Title: PBD1 (Proteasome subunit beta type-2-A) in Arabidopsis thaliana

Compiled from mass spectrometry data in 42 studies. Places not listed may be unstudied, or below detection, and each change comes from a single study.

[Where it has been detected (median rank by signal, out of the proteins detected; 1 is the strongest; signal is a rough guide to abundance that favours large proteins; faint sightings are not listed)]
• seed: #560 of 7800 (1 study)
• root: #580 of 4700 (4 studies, 380 to 1200)
• shoot: #820 of 5200 (4 studies, 600 to 1300)
• rosette: #1100 of 3800 (3 studies, 510 to 2100)
• cultured cells: #1200 of 3500 (3 studies, 1100 to 1200)
• seedling: #1400 of 4500 (14 studies, middle half 1000 to 1700)
• seedling (Arabidopsis thaliana with Actinacidiphila bryophytorum): #1100 of 2400 (1 study)
• leaf epidermis (Arabidopsis thaliana with Fusarium graminearum): #1500 of 3600 (1 study)
• cell suspension culture: #1800 of 4800 (1 study)
• seedling (Arabidopsis thaliana with Actinacidiphila cocklensis): #1300 of 2400 (1 study)
• leaf: #1500 of 3200 (6 studies, 490 to 2100)
• embryo: #1300 of 1900 (1 study)
• dry seed: #1800 of 2800 (1 study)
• whole plant: #2400 of 4800 (4 studies, 1300 to 4900)
• mature pollen: #2300 of 3700 (1 study)
• leaf epidermis: #2500 of 3700 (1 study)

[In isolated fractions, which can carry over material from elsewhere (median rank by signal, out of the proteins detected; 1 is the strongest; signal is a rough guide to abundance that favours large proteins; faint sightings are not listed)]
• cell suspension culture, soluble fraction: #1100 of 6000 (1 study)

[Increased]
• whole Arabidopsis thaliana plants; var1-1 mutant vs wild type, under cold stress at 12 °C: 1.9× (n=3)

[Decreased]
• roots of Arabidopsis thaliana seedlings; G. diazotrophicus PAL5 volatiles (21 days) vs no volatiles: 1.8× (n=3)
• rosettes of Arabidopsis thaliana plants; rve4/6/8 mutant vs wild type, both at ZT12: 1.7× (n=4)

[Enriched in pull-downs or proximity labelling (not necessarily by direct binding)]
• affinity purifications from Arabidopsis thaliana seedlings; PAG1 pull-down vs untagged Col-0 control, both without ATP: 1500× (n=3)
• affinity purifications from Arabidopsis thaliana seedlings; RPT4a pull-down vs untagged Col-0 control, both without ATP: 94× (n=3)
• affinity purifications from Arabidopsis thaliana seedlings; RPT4b pull-down vs untagged Col-0 control, both without ATP: 46× (n=3)
• affinity purifications from Arabidopsis thaliana seedlings; PAG1 pull-down vs untagged Col-0 control, both with ATP: 420× (n=3)
• affinity purifications from Arabidopsis thaliana seedlings; RPT4a pull-down vs untagged Col-0 control, both with ATP: 260× (n=3)
• anti-GFP pull-downs from Arabidopsis thaliana seedlings; GFP-FREE1 pull-down vs GFP alone: quantified only in GFP-FREE1 (n=3)